Homo sapiens ATP8B2 (Phospholipid-transporting ATPase ID)

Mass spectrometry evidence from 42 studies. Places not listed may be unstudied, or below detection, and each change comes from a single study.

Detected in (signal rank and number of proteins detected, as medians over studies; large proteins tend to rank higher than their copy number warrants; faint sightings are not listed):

* right atrial appendage; no. 190 of 3900 (1 study)
* COR-L24 cells; no. 1200 of 8500 (1 study)
* NCI-H929 cells; no. 3100 of 8500 (1 study)
* 2-cell embryo; no. 3200 of 6100 (1 study)
* Merkel cell carcinoma xenograft tumor (Homo sapiens with Mus musculus); no. 4700 of 11000 (1 study)
* synovial fibroblasts; no. 3500 of 6000 (1 study)
* JJN-3 cells; no. 4300 of 8400 (1 study)
* dermal fibroblasts; no. 4200 of 7200 (2 studies, 3300 to 5100)
* germinal vesicle oocytes; no. 3900 of 6000 (1 study)
* MM.1S cells; no. 4500 of 7600 (2 studies, 4200 to 4700)
* thoracic aorta; no. 4400 of 6800 (1 study)
* HFFF-TERT fibroblasts (Homo sapiens with human cytomegalovirus); no. 4600 of 7300 (1 study)
* articular chondrocytes; no. 4700 of 7200 (1 study)
* valve interstitial cells; no. 5000 of 7600 (1 study)
* LP-1 cells; no. 5400 of 8100 (1 study)
* OPM-2 cells; no. 5400 of 8100 (1 study)
* ARPE-19 cells; no. 5700 of 8300 (1 study)
* kidney tubular epithelial cells; no. 6100 of 9200 (1 study)
* MDA-MB-468 cells; no. 6900 of 11000 (1 study)

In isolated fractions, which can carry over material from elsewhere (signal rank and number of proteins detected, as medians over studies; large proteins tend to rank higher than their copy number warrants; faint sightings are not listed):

* plasma cells, cell surface; no. 370 of 3500 (1 study)

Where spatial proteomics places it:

* plasma membrane; HCC827 cells

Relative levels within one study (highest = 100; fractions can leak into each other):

* NALM-6 cells 100, COG-LL-355h cells 94, RCH-ACV cells 73, MOLT-13 cells 72, down to MN-60 cells 13
* COR-L24 cells 100

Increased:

* human ASC/TERT1 adipose-derived mesenchymal stem cells carrying an empty vector; osteogenic induction for 14 days vs growth medium (day 0), mock control cells: 2.4-fold (n=3)
* human ASC/TERT1 adipose-derived mesenchymal stem cells carrying a control shRNA vector; osteogenic induction for 14 days vs growth medium (day 0), control shRNA cells: 4.2-fold (n=3)
* primary B cells isolated from human peripheral blood and cultured; EBV infection (14 days) vs uninfected: 2.6-fold (n=3)
* primary B cells isolated from human peripheral blood and cultured; EBV infection (28 days) vs uninfected: 2.4-fold (n=3)
* human HEK293T cells; chronic heat stress 39 °C for 4 days vs 37 °C, wild type: 1.6-fold (n=3)
* human HFFF-TERT fibroblasts; MG132 (from 2 h after infection) vs no MG132, in vaccinia virus infection at 12 h: 1.5-fold (n=3)
* H9 human embryonic stem cells differentiating into induced neurons by NGN2 induction; day 1 vs day 0 of neuronal differentiation: 1.4-fold (n=2)
* H9 human embryonic stem cells differentiating into induced neurons by NGN2 induction; day 4 vs day 0 of neuronal differentiation: 1.3-fold (n=2)
* H9 human embryonic stem cells differentiating into induced neurons by NGN2 induction; day 6 vs day 0 of neuronal differentiation: 1.6-fold (n=2)
* H9 human embryonic stem cells differentiating into induced neurons by NGN2 induction; day 8 vs day 0 of neuronal differentiation: 1.8-fold (n=2)
* H9 human embryonic stem cells differentiating into induced neurons by NGN2 induction; day 10 vs day 0 of neuronal differentiation: 1.8-fold (n=2)
* human KOLF2.1J iPSCs differentiated into neurons in culture; day 7 of neuronal differentiation vs undifferentiated iPSCs: 4.2-fold (n=5)
* human KOLF2.1J iPSCs differentiated into neurons in culture; day 10 of neuronal differentiation vs undifferentiated iPSCs: 3.7-fold (n=5)
* human KOLF2.1J iPSCs differentiated into neurons in culture; day 28 of neuronal differentiation vs undifferentiated iPSCs: 2.6-fold (n=5)
* human Ff-I01 iPSCs differentiated into hepatocyte-like cells in 2D culture; day 13 of differentiation vs day 0 iPSCs: 2.5-fold (n=3)
* membrane proteins from human lung adenocarcinoma cell lines; CL1-5 cell line vs CL1-0 cell line: 1.6-fold (n=3)
* human MCF7 breast cancer cells; STARD7 shRNA knockdown vs control shRNA: 2-fold (n=3)
* human NCI-H1944 lung adenocarcinoma cells; IFN-γ (48 h) vs no IFN-γ, both with PTP4A1 siRNA: 1.4-fold (n=3)
* PMA-differentiated human THP-1 macrophages; MVA infection (12 h) vs mock-infected (12 h): 1.6-fold (n=2)
* PMA-differentiated human THP-1 macrophages; MVA infection with cytosine arabinoside (12 h) vs mock-infected (12 h): 1.4-fold (n=2)

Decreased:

* human gingival fibroblasts cultured in vitro; HSV-1 infection 48 h vs 0 h: 1.7-fold (n=3)
* human gingival fibroblasts cultured in vitro; HSV-1 infection 72 h vs 0 h: 1.7-fold (n=3)
* human induced pluripotent stem cells 201B7 vs human dermal fibroblasts HDF1388 in culture; iPSC 201B7 vs parental dermal fibroblasts: 8.3-fold (n=3)
* human MIA PaCa-2 pancreatic cancer cells; JPH203 vs untreated: 1.5-fold (n=3)

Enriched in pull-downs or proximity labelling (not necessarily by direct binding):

* PhastID proximity-labeling streptavidin pull-downs from human A549 cells; wild-type KRAS PhastID pull-down vs no-bait control: quantified only in KRAS WT bait (n=3)
* PhastID proximity-labeling streptavidin pull-downs from human A549 cells; KRAS G12C PhastID pull-down vs no-bait control: quantified only in KRAS G12C bait (n=3)

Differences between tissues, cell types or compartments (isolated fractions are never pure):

* Homo sapiens CD4+ T cells; membrane/organelle fraction vs cytosol, resting cells: 3.5-fold higher (n=3)
* human HEK293T cells expressing cleavable epitope-tagged SEC61b; microsomes vs cell lysate: 1.4-fold lower (n=3)
* Homo sapiens trophectoderm stem cells; extracellular vesicles vs whole cell lysate: quantified only in EVs (n=6)

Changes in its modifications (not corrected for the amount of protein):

* S1175 phosphorylation (P98198): human cardiac myocytes (HCM) in culture; 10% serum (10 min) vs untreated: 1.7-fold higher (n=4)
* S1175 phosphorylation (P98198): human ML-1 cells; 10% serum (10 min) vs untreated: 2-fold higher (n=4)
* S1175 phosphorylation (P98198): human RPE-1 retinal pigment epithelial cells; DYRK1A(WT)-SFB overexpression vs parental: 1.4-fold higher (n=4)
* S1187 phosphorylation (P98198): human cardiac myocytes (HCM) in culture; 10% serum (10 min) vs untreated: 1.5-fold lower (n=4)
* S1193 phosphorylation (P98198): washed blood platelets from healthy adult volunteers; CRP-XL (10 µg/ml, 5 min) vs resting: 1.7-fold higher (n=5)
* S1193 and/or S1197 phosphorylation (P98198): differentiated human SGBS adipocytes at day 12; 2 µM rosiglitazone vs solvent control: 2.7-fold lower (n=4)
* S1193 and/or S1197 phosphorylation (P98198): differentiated human SGBS adipocytes at day 12 vs human SGBS preadipocytes; differentiated adipocytes (solvent) vs preadipocytes: 4.5-fold higher (n=4)